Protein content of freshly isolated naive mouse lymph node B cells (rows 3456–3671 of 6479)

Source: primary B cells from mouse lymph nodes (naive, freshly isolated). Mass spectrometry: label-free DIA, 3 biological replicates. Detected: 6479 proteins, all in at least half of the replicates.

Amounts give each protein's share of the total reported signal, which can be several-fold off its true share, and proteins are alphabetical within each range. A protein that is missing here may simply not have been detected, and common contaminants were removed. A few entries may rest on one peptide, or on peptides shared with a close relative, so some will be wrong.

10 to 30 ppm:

| gene | protein name |
| --- | --- |
| Acot7 | Cytosolic acyl coenzyme A thioester hydrolase |
| Acsl3 | Fatty acid CoA ligase Acsl3 |
| Acss2 | Acetyl-coenzyme A synthetase, cytoplasmic |
| Aftph | Aftiphilin |
| Akap9 | A-kinase anchor protein 9 |
| Als2 | Alsin |
| Ampd2 | AMP deaminase 2 |
| Anapc2 | Anaphase-promoting complex subunit 2 |
| Anapc7 | Anaphase-promoting complex subunit 7 |
| Ano6 | Anoctamin-6 |
| Ap1s1 | AP-1 complex subunit sigma-1A |
| Ap1s3 | AP-1 complex subunit sigma-3 |
| Arb2a | Cotranscriptional regulator ARB2A |
| Arid4b | AT-rich interactive domain-containing protein 4B |
| Arrb2 | Beta-arrestin-2 |
| Atg2a | Autophagy-related protein 2 homolog A |
| Atg4b | Cysteine protease ATG4B |
| Atg5 | Autophagy protein 5 |
| Atp6ap1 | V-type proton ATPase subunit S1 |
| Atp6v0a2 | V-type proton ATPase 116 kDa subunit a 2 |
| Atp6v1d | V-type proton ATPase subunit D |
| Avl9 | Late secretory pathway protein AVL9 homolog |
| Bltp3b | Bridge-like lipid transfer protein family member 3B |
| Borcs5 | BLOC-1-related complex subunit 5 |
| Brd1 | Bromodomain-containing protein 1 |
| Brd8 | Bromodomain-containing protein 8 |
| Camk2b | Calcium/calmodulin-dependent protein kinase type II subunit beta |
| Ccdc25 | Coiled-coil domain-containing protein 25 |
| Cd82 | CD82 antigen |
| Cd84 | SLAM family member 5 |
| Cdk7 | Cyclin-dependent kinase 7 |
| Chd1l | Chromodomain-helicase-DNA-binding protein 1-like |
| Chd7 | Chromodomain-helicase-DNA-binding protein 7 |
| Chmp5 | Charged multivesicular body protein 5 |
| Ciao1 | Probable cytosolic iron-sulfur protein assembly protein CIAO1 |
| Ciao3 | Cytosolic iron-sulfur assembly component 3 |
| Cisd3 | CDGSH iron-sulfur domain-containing protein 3, mitochondrial |
| Ciz1 | A2CDKN1A interacting zinc finger protein 1 |
| Clcc1 | Chloride channel CLIC-like protein 1 |
| Clk3 | Dual specificity protein kinase CLK3 |
| Cluh | Clustered mitochondria protein homolog |
| Cnot11 | CCR4-NOT transcription complex subunit 11 |
| Cog5 | Conserved oligomeric Golgi complex subunit 5 |
| Commd5 | COMM domain-containing protein 5 |
| Crat | Carnitine O-acetyltransferase |
| Csnk1g3 | Casein kinase I isoform gamma-3 |
| Ctdspl2 | CTD small phosphatase-like protein 2 |
| Cul4a | Cullin-4A |
| Cyb561a3 | Lysosomal membrane ascorbate-dependent ferrireductase CYB561A3 |
| Dcp1b | mRNA-decapping enzyme 1B |
| Ddx3y | ATP-dependent RNA helicase DDX3Y |
| Ddx49 | Probable ATP-dependent RNA helicase DDX49 |
| Dennd4a | E9Q8DENN/MADD domain containing 4A |
| Dhfr | Dihydrofolate reductase |
| Dhx34 | Probable ATP-dependent RNA helicase DHX34 |
| Dnajb6 | DnaJ homolog subfamily B member 6 |
| Dnajc5 | DnaJ homolog subfamily C member 5 |
| Eci2 | Enoyl-CoA delta isomerase 2 |
| Emc2 | ER membrane protein complex subunit 2 |
| Emc8 | ER membrane protein complex subunit 8 |
| Etnk1 | Ethanolamine kinase 1 |
| Evi2b | Protein EVI2B |
| Fabp5 | Fatty acid-binding protein 5 |
| Fam162a | Protein FAM162A |
| Far1 | Fatty acyl-CoA reductase 1 |
| Fbln1 | Fibulin-1 |
| Fbxo4 | F-box only protein 4 |
| Fcgrt | IgG receptor FcRn large subunit p51 |
| Fcrl1 | Fc receptor-like protein 1 |
| Fyttd1 | UAP56-interacting factor |
| Gatb | Glutamyl-tRNA(Gln) amidotransferase subunit B, mitochondrial |
| Gcdh | Glutaryl-CoA dehydrogenase, mitochondrial |
| Gfer | FAD-linked sulfhydryl oxidase ALR |
| Ggps1 | Geranylgeranyl pyrophosphate synthase |
| Glmn | Glomulin |
| Gnl3l | Guanine nucleotide-binding protein-like 3-like protein |
| Gopc | Golgi-associated PDZ and coiled-coil motif-containing protein |
| Gosr2 | Golgi SNAP receptor complex member 2 |
| Gpatch11 | G patch domain-containing protein 11 |
| Gtf2e1 | General transcription factor IIE subunit 1 |
| Gtf3c2 | General transcription factor 3C polypeptide 2 |
| Hagh | Hydroxyacylglutathione hydrolase, mitochondrial |
| Hccs | Holocytochrome c-type synthase |
| Hira | Protein HIRA |
| Iba57 | Iron-sulfur cluster assembly factor IBA57, mitochondrial |
| Igkv12-41 | Immunoglobulin kappa chain variable 12-41 |
| Irf2bp1 | Interferon regulatory factor 2-binding protein 1 |
| Irf9 | Interferon regulatory factor 9 |
| Isca2 | Iron-sulfur cluster assembly 2 homolog, mitochondrial |
| Ivns1abp | Influenza virus NS1A-binding protein homolog |
| Jak3 | Tyrosine-protein kinase JAK3 |
| Jmjd1c | Probable JmjC domain-containing histone demethylation protein 2C |
| Kat6b | Histone acetyltransferase KAT6B |
| Kif13b | A0A286Kinesin family member 13B |
| Klhl14 | Kelch-like protein 14 |
| Kpna6 | Importin subunit alpha-7 |
| L2hgdh | L-2-hydroxyglutarate dehydrogenase, mitochondrial |
| Letmd1 | LETM1 domain-containing protein 1 |
| Limk2 | LIM domain kinase 2 |
| Llph | Protein LLP homolog |
| Mak16 | Protein MAK16 homolog |
| Map3k1 | Mitogen-activated protein kinase kinase kinase 1 |
| Mdm1 | Nuclear protein MDM1 |
| Med17 | Mediator of RNA polymerase II transcription subunit 17 |
| Med24 | Mediator of RNA polymerase II transcription subunit 24 |
| Mier1 | Mesoderm induction early response protein 1 |
| Mif4gd | MIF4G domain-containing protein |
| Mroh1 | Maestro heat-like repeat-containing protein family member 1 |
| Mrpl16 | Large ribosomal subunit protein uL16m |
| Mrpl19 | Large ribosomal subunit protein bL19m |
| Mrpl22 | Large ribosomal subunit protein uL22m |
| Mrpl23 | Large ribosomal subunit protein uL23m |
| Mrpl44 | Large ribosomal subunit protein mL44 |
| Mrps16 | Small ribosomal subunit protein bS16m |
| Mrps5 | Small ribosomal subunit protein uS5m |
| Msh3 | DNA mismatch repair protein Msh3 |
| Msi2 | RNA-binding protein Musashi homolog 2 |
| Mtif2 | Translation initiation factor IF-2, mitochondrial |
| Mtmr2 | Phosphatidylinositol-3,5-bisphosphate 3-phosphatase MTMR2 |
| Myd88 | Myeloid differentiation primary response protein MyD88 |
| N4bp2 | F8NEDD4 binding protein 2 |
| Nagk | N-acetyl-D-glucosamine kinase |
| Nedd4l | E3 ubiquitin-protein ligase NEDD4-like |
| Nfya | Nuclear transcription factor Y subunit alpha |
| Nhej1 | Non-homologous end-joining factor 1 |
| Noc4l | Nucleolar complex protein 4 homolog |
| Nol8 | Nucleolar protein 8 |
| Nsun5 | 28S rRNA (cytosine-C(5))-methyltransferase |
| Ntpcr | Cancer-related nucleoside-triphosphatase homolog |
| Nudt2 | Bis(5'-nucleosyl)-tetraphosphatase [asymmetrical] |
| Nxt1 | NTF2-related export protein 1 |
| Osbpl11 | Oxysterol-binding protein-related protein 11 |
| Pakap | PALM2-AKAP2 fusion protein |
| Patl1 | Protein PAT1 homolog 1 |
| Pggt1b | Geranylgeranyl transferase type-1 subunit beta |
| Pias1 | E3 SUMO-protein ligase PIAS1 |
| Pigk | GPI-anchor transamidase |
| Polr1e | DNA-directed RNA polymerase I subunit RPA49 |
| Polr3b | DNA-directed RNA polymerase III subunit RPC2 |
| Polr3c | DNA-directed RNA polymerase III subunit RPC3 |
| Postn | Periostin |
| Ppp2r5e | Serine/threonine-protein phosphatase 2A 56 kDa regulatory subunit epsilon isoform |
| Prkaca | cAMP-dependent protein kinase catalytic subunit alpha |
| Psmf1 | Proteasome inhibitor PI31 subunit |
| Ptpn7 | Tyrosine-protein phosphatase non-receptor type 7 |
| Q8C5K5 | Uncharacterized protein CXorf38 homolog |
| Q8R3Y5 | Uncharacterized protein C19orf47 homolog |
| Rab9a | Ras-related protein Rab-9A |
| Ramac | RNA guanine-N7 methyltransferase activating subunit |
| Ranbp9 | Ran-binding protein 9 |
| Rbm38 | RNA-binding protein 38 |
| Reep5 | Receptor expression-enhancing protein 5 |
| Renbp | N-acylglucosamine 2-epimerase |
| Reps1 | RalBP1-associated Eps domain-containing protein 1 |
| Retreg3 | Reticulophagy regulator 3 |
| Rgs19 | Regulator of G-protein signaling 19 |
| Riox1 | Ribosomal oxygenase 1 |
| Rnaseh1 | Ribonuclease H1 |
| Rplp1 | Large ribosomal subunit protein P1 |
| Rtf2 | Replication termination factor 2 |
| Rufy3 | Protein RUFY3 |
| Scfd2 | Sec1 family domain-containing protein 2 |
| Sell | L-selectin |
| Sfxn2 | Sideroflexin-2 |
| Sike1 | Suppressor of IKBKE 1 |
| Sin3b | Paired amphipathic helix protein Sin3b |
| Slc25a24 | Mitochondrial adenyl nucleotide antiporter SLC25A24 |
| Smyd5 | Protein-lysine N-trimethyltransferase SMYD5 |
| Snip1 | Smad nuclear-interacting protein 1 |
| Soat1 | Sterol O-acyltransferase 1 |
| Spice1 | Spindle and centriole-associated protein 1 |
| Stam2 | Signal transducing adapter molecule 2 |
| Stmn1 | Stathmin |
| Stub1 | E3 ubiquitin-protein ligase CHIP |
| Stx12 | Syntaxin-12 |
| Stx4 | Syntaxin-4 |
| Stx5 | Syntaxin-5 |
| Tacc1 | Transforming acidic coiled-coil-containing protein 1 |
| Tamm41 | Phosphatidate cytidylyltransferase, mitochondrial |
| Tapt1 | Transmembrane anterior posterior transformation protein 1 |
| Tbl1x | F-box-like/WD repeat-containing protein TBL1X |
| Tbl2 | Transducin beta-like protein 2 |
| Tecpr1 | Tectonin beta-propeller repeat-containing protein 1 |
| Thbs1 | Thrombospondin-1 |
| Thumpd2 | U6 snRNA (guanine-N(2))-methyltransferase THUMPD2 |
| Timm10 | Mitochondrial import inner membrane translocase subunit Tim10 |
| Tm9sf4 | Transmembrane 9 superfamily member 4 |
| Tma16 | Translation machinery-associated protein 16 |
| Tmco1 | Calcium load-activated calcium channel |
| Tmem11 | Transmembrane protein 11, mitochondrial |
| Tmx4 | Thioredoxin-related transmembrane protein 4 |
| Tollip | Toll-interacting protein |
| Tor1a | Torsin-1A |
| Tox4 | TOX high mobility group box family member 4 |
| Trappc10 | Trafficking protein particle complex subunit 10 |
| Trappc2l | Trafficking protein particle complex subunit 2-like protein |
| Trim24 | Transcription intermediary factor 1-alpha |
| Trim56 | E3 ubiquitin-protein ligase TRIM56 |
| Trmt112 | Multifunctional methyltransferase subunit TRM112-like protein |
| Txndc12 | Thioredoxin domain-containing protein 12 |
| Txnl4a | Thioredoxin-like protein 4A |
| Ubac2 | Ubiquitin-associated domain-containing protein 2 |
| Ube2q1 | Ubiquitin-conjugating enzyme E2 Q1 |
| Ubl4a | Ubiquitin-like protein 4A |
| Ufsp2 | Ufm1-specific protease 2 |
| Utp11 | Probable U3 small nucleolar RNA-associated protein 11 |
| Vav3 | Guanine nucleotide exchange factor VAV3 |
| Vps8 | Vacuolar protein sorting-associated protein 8 homolog |
| Wdr73 | Integrator complex assembly factor WDR73 |
| Wiz | Protein Wiz |
| Ythdf2 | YTH domain-containing family protein 2 |
| Zbtb14 | Zinc finger and BTB domain-containing protein 14 |
| Zbtb7a | Zinc finger and BTB domain-containing protein 7A |
| Zbtb8os | Protein archease |
| Zc3h7b | F8Zinc finger CCCH type containing 7B |
| Znf865 | Zinc finger protein 865 |